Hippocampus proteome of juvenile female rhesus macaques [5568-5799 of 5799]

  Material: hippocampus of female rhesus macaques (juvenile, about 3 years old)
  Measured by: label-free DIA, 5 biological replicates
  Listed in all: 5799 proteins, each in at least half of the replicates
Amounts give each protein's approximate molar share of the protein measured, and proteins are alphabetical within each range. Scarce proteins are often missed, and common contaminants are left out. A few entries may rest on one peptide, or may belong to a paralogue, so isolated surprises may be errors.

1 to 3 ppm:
  A0A1D5Q0L6
  A0A1D5Q176
  A0A1D5Q4Y0
  A0A1D5QBN1
  A0A1D5QIR0
  A0A1D5QRC8
  A0A1D5QRI4
  A0A1D5QSP8
  A0A1D5QSV0
  A0A1D5QTG6
  A0A1D5QY74
  A0A1D5R2G9
  A0A1D5R561
  A0A1D5R6D7
  A0A1D5R7C9
  A0A1D5R861
  A0A1D5RD24
  A0A1D5RDN9
  A0A1D5RIV7
  A0A1D5RL85
  ACAD11 – Acyl-CoA dehydrogenase family member 11 [F7DF58]
  ACE – Angiotensin-converting enzyme [A0A1D5R9B8]
  ADAL – N6-Methyl-AMP deaminase [A0A1D5R8D4]
  ADCY3 – Adenylate cyclase type 3 [A0A1D5QMQ7]
  AFM – Afamin [F7HAH7]
  AKT2 – non-specific serine/threonine protein kinase [A0A1D5RH80]
  AP5Z1 – Adaptor related protein complex 5 subunit zeta 1 [F6WXU7]
  ARFGAP3 – ADP-ribosylation factor GTPase-activating protein 3 [A0A1D5RA25]
  ARG2 – Arginase [A0A1D5Q1Z8]
  BYSL – Bystin like [F7GU46]
  C4BPA – C4b-binding protein alpha chain [F6RNZ2]
  C9 – Complement component C9 [F7GRY2]
  CD2AP – CD2 associated protein [F7ELX5]
  CHAMP1 – Chromosome alignment-maintaining phosphoprotein 1 [G7NJP8]
  CHCHD7 – Coiled-coil-helix-coiled-coil-helix domain-containing protein 7 [A0A1D5QID8]
  CIC – Protein capicua homolog [A0A1D5R6C9]
  CLCN2 – Chloride channel protein 2 [F6QD86]
  CNNM2 – Metal transporter [F6RSX4]
  COA4 – Coiled-coil-helix-coiled-coil-helix domain-containing protein 8 [F7E4U8]
  CSTPP1 – Centriolar satellite-associated tubulin polyglutamylase complex regulator 1 [F6SZL4]
  CTTNBP2NL – CTTNBP2 N-terminal like [F7HER6]
  CTU1 – Cytoplasmic tRNA 2-thiolation protein 1 [H9FFE7]
  CTU2 – Cytoplasmic tRNA 2-thiolation protein 2 [A0A1D5QB31]
  CWF19L1 – CWF19-like protein 1 [F6X973]
  CYTH2 – Cytohesin-2 [F7GGR0]
  DAGLB – Diacylglycerol lipase-beta [F6T9G9]
  DDX50 – ATP-dependent RNA helicase DDX50 [A0A1D5QBU0]
  DEPDC5 – GATOR1 complex protein DEPDC5 [F7E375]
  DHX32 – Putative pre-mRNA-splicing factor ATP-dependent RNA helicase DHX32 [F7ERZ7]
  DOP1A – DOP1 leucine zipper like protein A [A0A1D5QCX6]
  DSTYK – Dual serine/threonine and tyrosine protein kinase [F7BH26]
  DUSP15 – Dual specificity protein phosphatase 15 [H9FPW5]
  EGK_01094 – Probable ATP-dependent RNA helicase DDX20 [G7MIH8]
  EGK_03188 – Selenoprotein O [G7N4E1]
  EGK_03925 – Calcium-activated potassium channel subunit beta [G7N7M9]
  EGK_05904 – Large ribosomal subunit protein bL21m [G7NBU8]
  EGK_09800 – Putative ribosome-binding factor A, mitochondrial [G7NKB3]
  EGK_11446 – Myotubularin-related protein 14 [G7MKS5]
  EGK_12629 – Exportin-6 [G7NQG0]
  EGK_15804 – Ankyrin repeat domain-containing protein 17 [G7MT41]
  EGK_18082 – E3 ubiquitin-protein ligase MIB1 [G7MXD9]
  EGK_18630 – Ig-like domain-containing protein [G7MWW4]
  EGK_18751 – Leucine-rich glioma-inactivated protein 3 [G7N0M9]
  EGK_18877 – Zinc finger matrin-type protein 4 [G7MZ63]
  EGK_20633 – Histone deacetylase [A0A1D5QWF8]
  EPHA6 – Ephrin type-A receptor 6 [F7EGZ3]
  EPHB6 – Ephrin type-B receptor 6 [F7GJU4]
  EPS8 – Epidermal growth factor receptor kinase substrate 8 [F6TUH1]
  EVI2A – Ecotropic viral integration site 2A [F6UAN6]
  F2 – Prothrombin [A0N064]
  F6VJE1
  F6WTR8
  F6YKM5
  F6YS32
  F6Z4W6
  F7CZ30
  F7DDD4
  F7F0T6
  F7GGX6
  F7GXK2
  F7HP86 – Zinc finger and BTB domain-containing protein 20
  FAM131A – Family with sequence similarity 131 member A [G7MJ52]
  FURIN – Furin [G7MVY8]
  GTPBP3 – 5-taurinomethyluridine-[tRNA] synthase subunit GTPB3, mitochondrial [A0A1D5QT20]
  H9H2Z1
  HACL1 – 2-hydroxyacyl-CoA lyase 1 [A0A1D5R682]
  HECW1 – HECT-type E3 ubiquitin transferase [A0A1D5QL32]
  HEXD – Hexosaminidase D [F6QNP6]
  HIVEP2 – Transcription factor HIVEP2 [H9FTP8]
  LOC100424162 – IF rod domain-containing protein [F7ALR1]
  LPCAT2 – Lysophosphatidylcholine acyltransferase 2 [A0A1D5Q5F4]
  LRRC1 – Leucine-rich repeat-containing protein 1 [A0A1D5QZY0]
  LRRC14 – Leucine-rich repeat-containing protein 14 [F6TDK7]
  LRRK2 – Leucine-rich repeat serine/threonine-protein kinase 2 [F7C7Z0]
  LRRN1 – Leucine rich repeat neuronal 1 [F6R6D9]
  MAT1A – S-adenosylmethionine synthase [F7ACZ9]
  MB – Myoglobin [F7ARV1]
  METAP1 – Methionine aminopeptidase [F7GMH6]
  MLIP – Muscular LMNA interacting protein [A0A1D5Q2D3]
  MRC2 – C-type mannose receptor 2 [A0A1D5QNM9]
  MYO16 – Unconventional myosin-XVI [F6UHJ9]
  NAA30 – N-alpha-acetyltransferase 30 [F6UYE1]
  NDFIP2 – NEDD4 family-interacting protein 2 isoform 1 [F6QC75]
  NES – Nestin [A0A1D5Q2E6]
  NOP10 – H/ACA ribonucleoprotein complex subunit 3 [G7MWK4]
  NXN – Nucleoredoxin [F6VRC1]
  OTUD4 – OTU domain-containing protein 4 [A0A1D5QKQ9]
  PARVB – Parvin beta [F6QBC8]
  PDE10A – Phosphodiesterase [A0A1D5Q6B3]
  PDE8B – Phosphodiesterase [A0A1D5QKM2]
  PDS5B – PDS5 cohesin associated factor B [A0A1D5QBR0]
  PLD1 – Phospholipase [F7FFF4]
  POGZ – Pogo transposable element with ZNF domain [A0A1D5QVH4]
  PRRC2B – Protein PRRC2B [G7NFI4]
  PSME4 – Proteasome activator subunit 4 [A0A1D5QFR6]
  PTPDC1 – Protein tyrosine phosphatase domain-containing protein 1 [F7HCF9]
  PVALB – Parvalbumin [F7DKF9]
  RAPGEF3 – Rap guanine nucleotide exchange factor 3 [A0A1D5R7U7]
  RCSD1 – RCSD domain containing 1 [A0A1D5R2F5]
  RDH10 – Retinol dehydrogenase 10 [H9FK23]
  RERG – Ras-related and estrogen-regulated growth inhibitor [F7BP34]
  RGS17 – Regulator of G protein signaling 17 [F6QJW7]
  RING1 – E3 ubiquitin-protein ligase RING1 [F7H862]
  RNF40 – E3 ubiquitin protein ligase [F7HL35]
  SH2D3C – SH2 domain containing 3C [A0A1D5QD16]
  SLC39A14 – Metal cation symporter ZIP14 [A0A1D5Q778]
  SMUG1 – Single-strand selective monofunctional uracil DNA glycosylase [F6PUL5]
  SNX16 – Sorting nexin-16 [A0A1D5QBX1]
  SNX25 – Sorting nexin 25 [F7E276]
  SPATS2L – SPATS2-like protein isoform a [A0A1D5Q2L8]
  SPOCK2 – Testican-2 [A0A1D5QIB9]
  STAB1 – Stabilin-1 [F7H956]
  SUN2 – Sad1 and UNC84 domain containing 2 [F7FC46]
  SYVN1 – E3 ubiquitin-protein ligase synoviolin [F6ZQL6]
  TAF7 – Transcription initiation factor TFIID subunit 7 [F6T3U2]
  TCEAL7 – Transcription elongation factor A like 7 [G7NSU6]
  THAP11 – THAP domain-containing protein 11 [F6ZKC9]
  THOC2 – THO complex subunit 2 [A0A1D5RAR1]
  TMEM130 – Transmembrane protein 130 [A0A1D5Q327]
  TMEM200A – Transmembrane protein 200A [F7GYN1]
  TMEM63C – Transmembrane protein 63C [G7MYW2]
  TNFAIP2 – Tumor necrosis factor alpha-induced protein 2 [F7DZ56]
  TNK2 – Activated CDC42 kinase 1 [F6SXS7]
  TSR2 – Pre-rRNA-processing protein TSR2 homolog [A0A1D5QL36]
  UBE2V1 – Ubiquitin conjugating enzyme E2 V1 [F6VEX3]
  UGDH – UDP-glucose 6-dehydrogenase [A0A1D5Q620]
  VANGL2 – Vang-like protein [F6WWZ6]
  WAC – WW domain-containing adapter protein with coiled-coil [H9FVF8]
  ZEB2 – Zinc finger E-box-binding homeobox 2 [A0A1D5RJU9]

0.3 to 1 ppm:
  A0A1D5Q0E2
  A0A1D5Q4T1
  A0A1D5QAK0
  A0A1D5QBY9
  A0A1D5QCZ5
  A0A1D5QHC3
  A0A1D5QK09
  A0A1D5QPI7
  A0A1D5QWJ0
  A0A1D5R0I9
  A0A1D5R6A0
  A0A1D5RBI6
  A0A1D5RBM1
  A0A1D5RD58
  A1BG – Alpha-1-B glycoprotein [F7FJQ0]
  ABHD13 – Protein ABHD13 [A0A1D5Q9W1]
  AHCTF1 – AT-hook containing transcription factor 1 [F7FYF6]
  ANKRD27 – Ankyrin repeat domain-containing protein 27 [F7H544]
  ARHGAP33 – Rho GTPase activating protein 33 [F6PQ13]
  ASIC2 – Acid sensing ion channel subunit 2 [F6VSL1]
  AVIL – Advillin [F7GJN7]
  BCL11A – B-cell lymphoma/leukemia 11A isoform 2 [F6UND0]
  BCO1 – Beta-carotene oxygenase 1 [G7NR55]
  C15orf61 – Uncharacterized protein C15orf61 [H9F3R1]
  CDC73 – Parafibromin [F7AJ74]
  CNOT6L – poly(A)-specific ribonuclease [A0A1D5RAR7]
  DCUN1D5 – DCN1-like protein [F7DJV7]
  DOLK – dolichol kinase [F7HSL4]
  DYRK1B – dual-specificity kinase [I0FWA8]
  EDC3 – Enhancer of mRNA-decapping protein 3 [F7GKJ5]
  EGK_05269 – 40S ribosomal protein S12 [G7N9Y0]
  EGK_06718 – Ubiquitin carboxyl-terminal hydrolase [G7NEF4]
  EGK_11633 – Zinc finger piccolo-type domain-containing protein [G7MIM0]
  EGK_12791 – Carboxylic ester hydrolase [G7NPB8]
  EGK_13089 – F-box only protein 31 [G7NPG8]
  EGK_18736 – Lipoprotein lipase [G7N0L5]
  F6QM55
  F6ZZM5
  F7B665
  F7C878
  F7GKY1
  F7H6T0
  F7HK15
  FAM107B – Family with sequence similarity 107 member B [F7GYX7]
  FAM89B – Mammary tumor virus receptor homolog 1 isoform 3 [H9YYZ3]
  FASTKD1 – FAST kinase domains 1 [F7B2Z1]
  GPRASP1 – G protein-coupled receptor associated sorting protein 1 [A0A1D5Q2G3]
  IFI44 – Interferon-induced protein 44 [F7C5I9]
  IGFBP6 – Insulin-like growth factor-binding protein 6 [G7N736]
  IRF2BP1 – Interferon regulatory factor 2-binding protein 1 [F7CH05]
  ITGA2 – Integrin alpha-2 [F6W6R0]
  KCTD7 – BTB/POZ domain-containing protein KCTD7 [F6PM20]
  KIF18A – Kinesin-like protein [F7GN26]
  KIF1C – Kinesin family member 1C [F6U1E7]
  LPIN1 – phosphatidate phosphatase [A0A1D5QV82]
  LRCH3 – Leucine rich repeats and calponin homology domain containing 3 [A0A1D5QCK2]
  Mamu-A1 – MHC class I antigen [A1JUR2]
  MAPKAP1 – Target of rapamycin complex 2 subunit MAPKAP1 [F6U0M3]
  MCMBP – Mini-chromosome maintenance complex-binding protein [F6Y7L1]
  MICAL1 – [F-actin]-monooxygenase MICAL1 [F7EAH0]
  MTHFR – Methylenetetrahydrofolate reductase [F7CI98]
  NADSYN1 – Glutamine-dependent NAD(+) synthetase [F7B8T2]
  NCKAP1L – NCK associated protein 1 like [F7H8E1]
  NT5C3A – 5'-nucleotidase [F6UHB6]
  PAXX – PAXX non-homologous end joining factor [F7EEU9]
  PDCD11 – Protein RRP5 homolog [F7EXB8]
  PDE1C – Phosphodiesterase [F7GS22]
  PGBD4 – PiggyBac transposable element derived 4 [A0A1D5R1S0]
  PHLDA3 – Pleckstrin homology-like domain family A member 3 [H9EPX0]
  PPIL4 – Peptidyl-prolyl cis-trans isomerase [A0A1D5Q9L9]
  PPIP5K2 – Inositol hexakisphosphate and diphosphoinositol-pentakisphosphate kinase [A0A1D5Q532]
  PRR18 – Proline-rich protein 18 [H9FTA3]
  RBM27 – RNA-binding protein 27 [A0A1D5QID4]
  SERPINF1 – Serpin family F member 1 [F6ZGR2]
  SNX29 – Sorting nexin 29 [F6SDQ2]
  SPG11 – SPG11 vesicle trafficking associated, spatacsin [A0A1D5Q100]
  STK11IP – Serine/threonine-protein kinase 11-interacting protein [A0A1D5QWS1]
  TBC1D25 – TBC1 domain family member 25 [A0A1D5QI42]
  TGOLN2 – Trans-golgi network protein 2 [A0A1D5QAS4]
  TMEM231 – Transmembrane protein 231 [A0A1D5RHD2]
  TNIP1 – TNFAIP3-interacting protein 1 [A0A1D5Q572]
  TPGS2 – Tubulin polyglutamylase complex subunit 2 [A0A1D5QCK8]
  TSPAN14 – Tetraspanin [A0A1D5Q314]